## Rpl26-ps2 – KOW domain-containing protein in Rattus norvegicus

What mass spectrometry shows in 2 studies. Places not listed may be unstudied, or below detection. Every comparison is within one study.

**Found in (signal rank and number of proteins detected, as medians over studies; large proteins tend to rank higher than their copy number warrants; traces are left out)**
  heart primordium; rank 90 of 7200 (1 study)
  primitive heart tube; rank 140 of 7100 (1 study)
  thymus; rank 520 of 3800 (1 study)